## Oryza sativa Os05g0151400 Os05g0151400 protein

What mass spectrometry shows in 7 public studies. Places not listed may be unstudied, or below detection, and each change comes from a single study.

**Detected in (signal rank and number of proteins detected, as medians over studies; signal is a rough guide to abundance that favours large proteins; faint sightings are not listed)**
- seed [#200 of 6000 (1 study)]
- leaf [#1000 of 7700 (4 studies, 590 to 1600)]
- shoot [#880 of 4300 (1 study)]
- shoot (Oryza sativa with Rhizoctonia solani) [#910 of 4300 (1 study)]
- seedling [#1600 of 4200 (1 study)]

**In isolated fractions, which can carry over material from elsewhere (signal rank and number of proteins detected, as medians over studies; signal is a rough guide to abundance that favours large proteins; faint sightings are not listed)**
- mature grain, starch granules [#150 of 1200 (1 study)]
- shoot, extracellular vesicles [#1000 of 3900 (1 study)]
- shoot, extracellular vesicles (Oryza sativa with Rhizoctonia solani) [#960 of 3300 (1 study)]

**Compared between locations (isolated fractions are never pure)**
- Oryza sativa; seed vs leaf: 7.9x higher (n=3)